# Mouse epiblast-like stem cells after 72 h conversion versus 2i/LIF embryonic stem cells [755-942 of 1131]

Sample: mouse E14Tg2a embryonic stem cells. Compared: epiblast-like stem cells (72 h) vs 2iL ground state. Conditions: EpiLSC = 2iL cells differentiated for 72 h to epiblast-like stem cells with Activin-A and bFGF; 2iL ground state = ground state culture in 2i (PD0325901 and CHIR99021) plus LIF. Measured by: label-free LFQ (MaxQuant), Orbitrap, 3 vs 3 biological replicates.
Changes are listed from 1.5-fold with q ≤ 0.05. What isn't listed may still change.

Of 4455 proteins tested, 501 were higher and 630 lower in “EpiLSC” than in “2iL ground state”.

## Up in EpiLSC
  Gnpat – Dihydroxyacetone phosphate acyltransferase [1.7x, 3/3 agree, q=0.0004]
  Zng1 – Zinc-regulated GTPase metalloprotein activator 1 [1.7x, 3/3 agree, q=0.0005]
  Golt1b – Vesicle transport protein GOT1B [1.7x, 3/3 agree, q=0.0007]
  Ntmt1 – N-terminal Xaa-Pro-Lys N-methyltransferase 1 [1.7x, 3/3 agree, q=0.0008]
  Ddx55 – ATP-dependent RNA helicase DDX55 [1.7x, 3/3 agree, q=0.005]
  Akr1b10 – aldose reductase [1.7x, 3/3 agree, q=0.003]
  Rab23 – Ras-related protein Rab-23 [1.7x, 3/3 agree, q=0.001]
  Bcat2 – Branched-chain-amino-acid aminotransferase, mitochondrial [1.7x, 3/3 agree, q=1e-05]
  Gm17386 [1.7x, 3/3 agree, q=0.0008]
  Ubr7 – Putative E3 ubiquitin-protein ligase UBR7 [1.7x, 3/3 agree, q=3e-05]
  Sqle – Squalene monooxygenase [1.7x, 3/3 agree, q=0.003]
  Ctps1 – CTP synthase 1 [1.7x, 3/3 agree, q=2e-06]
  Kpna2 – Importin subunit alpha-1 [1.7x, 3/3 agree, q=1e-06]
  Mcat – Malonyl-CoA-acyl carrier protein transacylase, mitochondrial [1.6x, 3/3 agree, q=0.0008]
  Ccdc117 – Coiled-coil domain-containing protein 117 [1.6x, 3/3 agree, q=0.003]
  Pdrg1 – p53 and DNA damage-regulated protein 1 [1.6x, 3/3 agree, q=0.006]
  Strn3 – Striatin-3 [1.6x, 3/3 agree, q=0.002]
  Edrf1 – Erythroid differentiation-related factor 1 [1.6x, 3/3 agree, q=0.007]
  Cfdp1 – Craniofacial development protein 1 [1.6x, 3/3 agree, q=6e-05]
  Atpaf2 – ATP synthase mitochondrial F1 complex assembly factor 2 [1.6x, 3/3 agree, q=0.002]
  Akr1b1 – Aldo-keto reductase family 1 member B1 [1.6x, 3/3 agree, q=1e-06]
  Umps – Uridine 5'-monophosphate synthase [1.6x, 3/3 agree, q=1e-06]
  Txnl4a – Thioredoxin-like protein 4A [1.6x, 3/3 agree, q=0.001]
  Mettl16 – RNA N(6)-adenosine-methyltransferase METTL16 [1.6x, 3/3 agree, q=3e-05]
  Etf1 – Eukaryotic peptide chain release factor subunit 1 [1.6x, 3/3 agree, q=6e-06]
  Gart – Trifunctional purine biosynthetic protein adenosine-3 [1.6x, 3/3 agree, q=4e-06]
  Kif11 – Kinesin-like protein KIF11 [1.6x, 3/3 agree, q=7e-05]
  Itga6 – Integrin alpha-6 [1.6x, 3/3 agree, q=0.0002]
  Fancd2 – Fanconi anemia group D2 protein homolog [1.6x, 3/3 agree, q=0.0006]
  Rrp12 – RRP12-like protein [1.6x, 3/3 agree, q=3e-06]
  Cldn3 – Claudin-3 [1.6x, 3/3 agree, q=0.02]
  Racgap1 – Rac GTPase-activating protein 1 [1.6x, 3/3 agree, q=0.0005]
  Ubqln1 – Ubiquilin-1 [1.6x, 3/3 agree, q=8e-05]
  Chuk – Inhibitor of nuclear factor kappa-B kinase subunit alpha [1.6x, 3/3 agree, q=0.01]
  Ppa1 – Inorganic pyrophosphatase [1.6x, 3/3 agree, q=3e-06]
  Supt6h – Transcription elongation factor SPT6 [1.6x, 3/3 agree, q=6e-06]
  Rwdd1 – RWD domain-containing protein 1 [1.6x, 3/3 agree, q=0.008]
  Mtco2 – Cytochrome c oxidase subunit 2 [1.6x, 3/3 agree, q=0.0003]
  Serpinh1 – Serpin H1 [1.6x, 3/3 agree, q=0.009]
  Mtcl1 – Microtubule cross-linking factor 1 [1.6x, 3/3 agree, q=0.001]
  Lancl2 – LanC-like protein 2 [1.6x, 3/3 agree, q=0.0006]
  Grpel2 – GrpE protein homolog 2, mitochondrial [1.6x, 2/2 agree, q=0.02]
  Ppp1r8 – Nuclear inhibitor of protein phosphatase 1 [1.6x, 3/3 agree, q=5e-05]
  Ykt6 – Synaptobrevin homolog YKT6 [1.6x, 3/3 agree, q=0.0001]
  Ankrd13a – Ankyrin repeat domain-containing protein 13A [1.6x, 3/3 agree, q=0.03]
  Rtn1 – Reticulon-1 [1.6x, 3/3 agree, q=0.01]
  Srpk1 – SRSF protein kinase 1 [1.6x, 3/3 agree, q=1e-05]
  Dppa4 – Developmental pluripotency-associated protein 4 [1.6x, 3/3 agree, q=0.003]
  Hypk – Huntingtin-interacting protein K [1.6x, 3/3 agree, q=0.009]
  Arhgef1 – Rho guanine nucleotide exchange factor 1 [1.6x, 3/3 agree, q=0.0002]
  Smtn – Smoothelin [1.6x, 3/3 agree, q=0.006]
  Glmn – Glomulin [1.6x, 3/3 agree, q=0.02]
  Nup50 – Nuclear pore complex protein Nup50 [1.6x, 3/3 agree, q=3e-05]
  Hmgn5 – High mobility group nucleosome-binding domain-containing protein 5 [1.6x, 3/3 agree, q=0.006]
  Aktip – AKT-interacting protein [1.6x, 3/3 agree, q=0.009]
  Dcun1d5 – DCN1-like protein 5 [1.6x, 3/3 agree, q=0.0008]
  Lss – Lanosterol synthase [1.6x, 3/3 agree, q=0.002]
  Slc4a7 – Sodium bicarbonate cotransporter 3 [1.6x, 3/3 agree, q=0.009]
  Map3k4 – Mitogen-activated protein kinase kinase kinase 4 [1.6x, 3/3 agree, q=0.005]
  Naa30 – N-alpha-acetyltransferase 30 [1.6x, 3/3 agree, q=0.003]
  Sall1 – Sal-like protein 1 [1.6x, 3/3 agree, q=0.002]
  Myo18a – Unconventional myosin-XVIIIa [1.6x, 3/3 agree, q=0.0007]
  Acsl4 – Long-chain-fatty-acid--CoA ligase 4 [1.6x, 3/3 agree, q=0.0002]
  Lmna – Prelamin-A/C [1.6x, 3/3 agree, q=5e-05]
  Pfkl – ATP-dependent 6-phosphofructokinase, liver type [1.6x, 3/3 agree, q=6e-05]
  Ruvbl1 – RuvB-like 1 [1.6x, 3/3 agree, q=2e-06]
  Top1 – DNA topoisomerase 1 [1.6x, 3/3 agree, q=2e-05]
  Bub1 – Mitotic checkpoint serine/threonine-protein kinase BUB1 [1.6x, 3/3 agree, q=0.005]
  Xpo4 – Exportin-4 [1.6x, 3/3 agree, q=0.0002]
  Ermp1 – Endoplasmic reticulum metallopeptidase 1 [1.6x, 3/3 agree, q=0.003]
  Plekha1 – Pleckstrin homology domain-containing family A member 1 [1.6x, 3/3 agree, q=0.007]
  Anapc5 – Anaphase-promoting complex subunit 5 [1.6x, 3/3 agree, q=0.001]
  Rexo4 – RNA exonuclease 4 [1.6x, 3/3 agree, q=0.0001]
  Pml – Protein PML [1.6x, 3/3 agree, q=4e-05]
  Fbxl19 – F-box/LRR-repeat protein 19 [1.6x, 3/3 agree, q=0.02]
  Mrrf – Ribosome-recycling factor, mitochondrial [1.6x, 3/3 agree, q=0.004]
  Tp53bp1 – TP53-binding protein 1 [1.6x, 3/3 agree, q=0.0002]
  Fam3c – Protein FAM3C [1.6x, 3/3 agree, q=0.003]
  Chka – Choline kinase alpha [1.6x, 3/3 agree, q=0.02]
  Arid1a – AT-rich interactive domain-containing protein 1A [1.6x, 3/3 agree, q=2e-05]
  Mrpl27 – Large ribosomal subunit protein bL27m [1.6x, 3/3 agree, q=0.02]
  Glud1 – Glutamate dehydrogenase 1, mitochondrial [1.6x, 3/3 agree, q=2e-05]
  Dhcr24 – Delta(24)-sterol reductase [1.6x, 3/3 agree, q=0.0005]
  Nedd4l – E3 ubiquitin-protein ligase NEDD4-like [1.6x, 3/3 agree, q=0.002]
  Tmem97 – Sigma intracellular receptor 2 [1.6x, 3/3 agree, q=0.001]
  Cdc20 – Cell division cycle protein 20 homolog [1.6x, 3/3 agree, q=0.0005]
  Nif3l1 – NIF3-like protein 1 [1.6x, 3/3 agree, q=0.001]
  Eef1akmt4-Ece2 – EEF1AKMT4-ECE2 readthrough transcript protein [1.6x, 3/3 agree, q=0.02]
  Kif23 – Kinesin-like protein KIF23 [1.5x, 3/3 agree, q=0.0008]
  Aurka – Aurora kinase A [1.5x, 3/3 agree, q=0.03]
  Wdr55 – WD repeat-containing protein 55 [1.5x, 3/3 agree, q=0.03]
  Utp25 – U3 small nucleolar RNA-associated protein 25 homolog [1.5x, 3/3 agree, q=0.003]
  Pole2 – DNA polymerase epsilon subunit 2 [1.5x, 2/2 agree, q=0.02]
  Prpf39 – Pre-mRNA-processing factor 39 [1.5x, 3/3 agree, q=0.03]

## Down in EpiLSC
  Fblim1 – Filamin-binding LIM protein 1 [1.9x, 3/3 agree, q=2e-05]
  Hsd17b8 – (3R)-3-hydroxyacyl-CoA dehydrogenase [1.9x, 3/3 agree, q=0.004]
  Ist1 – IST1 homolog [1.9x, 3/3 agree, q=0.0001]
  Brcc3 – Lys-63-specific deubiquitinase BRCC36 [1.9x, 3/3 agree, q=0.0007]
  Mtch1 – Mitochondrial carrier homolog 1 [1.9x, 3/3 agree, q=0.01]
  Elp4 – Elongator complex protein 4 [1.9x, 3/3 agree, q=0.002]
  Ccdc88a – Girdin [1.8x, 3/3 agree, q=0.003]
  Ppp1r21 – Protein phosphatase 1 regulatory subunit 21 [1.8x, 3/3 agree, q=0.01]
  Tmem87a – Transmembrane protein 87A [1.8x, 3/3 agree, q=0.0008]
  Atg5 – Autophagy protein 5 [1.8x, 3/3 agree, q=0.002]
  Gpx1 – Glutathione peroxidase 1 [1.8x, 3/3 agree, q=0.0003]
  Vma12 – Vacuolar ATPase assembly protein VMA12 [1.8x, 3/3 agree, q=0.002]
  Cog5 – Conserved oligomeric Golgi complex subunit 5 [1.8x, 3/3 agree, q=0.006]
  Ezh1 – Histone-lysine N-methyltransferase EZH1 [1.8x, 3/3 agree, q=0.0005]
  Plin3 – Perilipin-3 [1.8x, 3/3 agree, q=6e-06]
  Akt2 – RAC-beta serine/threonine-protein kinase [1.8x, 3/3 agree, q=0.001]
  Ilk – Scaffold protein ILK [1.8x, 3/3 agree, q=0.0005]
  Mov10 – Putative helicase MOV-10 [1.8x, 3/3 agree, q=1e-06]
  Cpne3 – Copine-3 [1.8x, 3/3 agree, q=0.0005]
  Atad2 – ATPase family AAA domain-containing protein 2 [1.8x, 3/3 agree, q=8e-05]
  Prep – Prolyl endopeptidase [1.8x, 3/3 agree, q=1e-06]
  Arl8a – ADP-ribosylation factor-like protein 8A [1.8x, 3/3 agree, q=0.0001]
  Tfeb – Transcription factor EB [1.8x, 3/3 agree, q=0.0001]
  Tpmt – Thiopurine S-methyltransferase [1.8x, 3/3 agree, q=0.005]
  Tdp2 – Tyrosyl-DNA phosphodiesterase 2 [1.8x, 2/2 agree, q=0.05]
  Tpm4 – Tropomyosin alpha-4 chain [1.8x, 3/3 agree, q=5e-06]
  Srcap – Snf2-related CREBBP activator protein [1.8x, 3/3 agree, q=0.002]
  Mogs – Mannosyl-oligosaccharide glucosidase [1.8x, 3/3 agree, q=0.0004]
  Naa40 – N-alpha-acetyltransferase 40 [1.8x, 3/3 agree, q=0.0001]
  Grhpr – Glyoxylate reductase/hydroxypyruvate reductase [1.8x, 3/3 agree, q=8e-05]
  Crtap – Cartilage-associated protein [1.8x, 3/3 agree, q=0.005]
  Rnh1 – Ribonuclease inhibitor [1.8x, 3/3 agree, q=4e-06]
  Phpt1 – 14 kDa phosphohistidine phosphatase [1.8x, 3/3 agree, q=0.008]
  Ap3b1 – AP-3 complex subunit beta-1 [1.8x, 3/3 agree, q=1e-05]
  Eps8l2 – Epidermal growth factor receptor kinase substrate 8-like protein 2 [1.8x, 3/3 agree, q=0.04]
  Man2b1 – Lysosomal alpha-mannosidase [1.8x, 3/3 agree, q=0.005]
  Stx8 – Syntaxin-8 [1.8x, 3/3 agree, q=0.005]
  Sdhb – Succinate dehydrogenase [ubiquinone] iron-sulfur subunit, mitochondrial [1.8x, 3/3 agree, q=4e-06]
  Hs1bp3 – HCLS1-binding protein 3 [1.8x, 3/3 agree, q=0.0003]
  Paox – Peroxisomal N(1)-acetyl-spermine/spermidine oxidase [1.8x, 3/3 agree, q=0.0007]
  Apmap – Adipocyte plasma membrane-associated protein [1.8x, 3/3 agree, q=0.003]
  Rnaseh2c – Ribonuclease H2 subunit C [1.8x, 3/3 agree, q=0.005]
  Tuba1c – Tubulin alpha-1C chain [1.8x, 3/3 agree, q=0.0008]
  Kdm5b – Lysine-specific demethylase 5B [1.8x, 3/3 agree, q=7e-05]
  Mydgf – Myeloid-derived growth factor [1.8x, 3/3 agree, q=0.01]
  Fh – Fumarate hydratase, mitochondrial [1.8x, 3/3 agree, q=4e-06]
  Fam76b – Protein FAM76B [1.8x, 3/3 agree, q=0.007]
  Rabl6 – Rab-like protein 6 [1.8x, 3/3 agree, q=0.009]
  Ftl1 – Ferritin light chain 1 [1.8x, 3/3 agree, q=2e-05]
  Bcas3 – BCAS3 microtubule associated cell migration factor [1.7x, 3/3 agree, q=0.001]
  Prkaa2 – 5'-AMP-activated protein kinase catalytic subunit alpha-2 [1.7x, 2/2 agree, q=0.01]
  Zwint – Outer kinetochore KNL1 complex subunit ZWINT [1.7x, 3/3 agree, q=0.0002]
  Apool – MICOS complex subunit Mic27 [1.7x, 3/3 agree, q=0.008]
  Atp5f1e – ATP synthase F(1) complex subunit epsilon, mitochondrial [1.7x, 3/3 agree, q=0.02]
  Mrpl42 – Large ribosomal subunit protein mL42 [1.7x, 2/2 agree, q=0.003]
  Fmr1 – Fragile X messenger ribonucleoprotein 1 [1.7x, 3/3 agree, q=0.0001]
  Epn2 – Epsin-2 [1.7x, 3/3 agree, q=0.001]
  Elavl2/Elavl4 – ELAV-like protein 2 [1.7x, 3/3 agree, q=0.0002]
  Golga2 – Golgin subfamily A member 2 [1.7x, 3/3 agree, q=0.006]
  Arhgap17 – Rho GTPase-activating protein 17 [1.7x, 3/3 agree, q=0.0007]
  Glrx – Glutaredoxin-1 [1.7x, 3/3 agree, q=0.0002]
  Galk2 – N-acetylgalactosamine kinase [1.7x, 3/3 agree, q=0.002]
  Septin8 – Septin-8 [1.7x, 3/3 agree, q=0.004]
  Prkra – Interferon-inducible double-stranded RNA-dependent protein kinase activator A [1.7x, 3/3 agree, q=0.006]
  Wdr5 – WD repeat-containing protein 5 [1.7x, 3/3 agree, q=1e-05]
  Mettl1 – tRNA (guanine-N(7)-)-methyltransferase [1.7x, 3/3 agree, q=0.003]
  Apip – Methylthioribulose-1-phosphate dehydratase [1.7x, 3/3 agree, q=0.02]
  Igf2bp2 – Insulin-like growth factor 2 mRNA-binding protein 2 [1.7x, 3/3 agree, q=6e-06]
  Nucks1 – Nuclear ubiquitous casein and cyclin-dependent kinase substrate 1 [1.7x, 3/3 agree, q=5e-05]
  Tmtc3 – Protein O-mannosyl-transferase TMTC3 [1.7x, 3/3 agree, q=0.003]
  Gnb2/Gnb4 – Guanine nucleotide-binding protein G(I)/G(S)/G(T) subunit beta-2 [1.7x, 3/3 agree, q=0.0005]
  Cdc37l1 – Hsp90 co-chaperone Cdc37-like 1 [1.7x, 3/3 agree, q=0.01]
  Mrps24 – Small ribosomal subunit protein uS3m [1.7x, 3/3 agree, q=0.002]
  Snap29 – Synaptosomal-associated protein 29 [1.7x, 2/2 agree, q=0.02]
  Fbxo15 – F-box only protein 15 [1.7x, 3/3 agree, q=0.0001]
  Relch – RAB11-binding protein RELCH [1.7x, 3/3 agree, q=0.005]
  Etfb – Electron transfer flavoprotein subunit beta [1.7x, 3/3 agree, q=2e-05]
  Map2k6 – Dual specificity mitogen-activated protein kinase kinase 6 [1.7x, 3/3 agree, q=0.005]
  Hccs – Holocytochrome c-type synthase [1.7x, 3/3 agree, q=0.003]
  Cdk5rap3 – CDK5 regulatory subunit-associated protein 3 [1.7x, 3/3 agree, q=0.0002]
  Ddt – D-dopachrome decarboxylase [1.7x, 3/3 agree, q=0.0002]
  Etfa – Electron transfer flavoprotein subunit alpha, mitochondrial [1.7x, 3/3 agree, q=6e-06]
  Nipsnap3b – Protein NipSnap homolog 3B [1.7x, 3/3 agree, q=5e-05]
  Chmp2b – Charged multivesicular body protein 2b [1.7x, 3/3 agree, q=0.003]
  P4ha1 – Prolyl 4-hydroxylase subunit alpha-1 [1.7x, 3/3 agree, q=0.002]
  Emc3 – ER membrane protein complex subunit 3 [1.7x, 2/2 agree, q=0.009]
  Myo1e – Unconventional myosin-Ie [1.7x, 3/3 agree, q=0.0002]
  Spice1 – Spindle and centriole-associated protein 1 [1.7x, 3/3 agree, q=0.001]
  Echs1 – Enoyl-CoA hydratase, mitochondrial [1.7x, 3/3 agree, q=9e-06]
  Cnot8 – CCR4-NOT transcription complex subunit 8 [1.7x, 3/3 agree, q=0.0005]
  Gak – Cyclin-G-associated kinase [1.7x, 3/3 agree, q=0.0007]
  Arfgap1 – ADP-ribosylation factor GTPase-activating protein 1 [1.7x, 3/3 agree, q=0.003]
  Vps26a – Vacuolar protein sorting-associated protein 26A [1.7x, 3/3 agree, q=2e-05]
  Ubl5 – Ubiquitin-like protein 5 [1.7x, 3/3 agree, q=0.0001]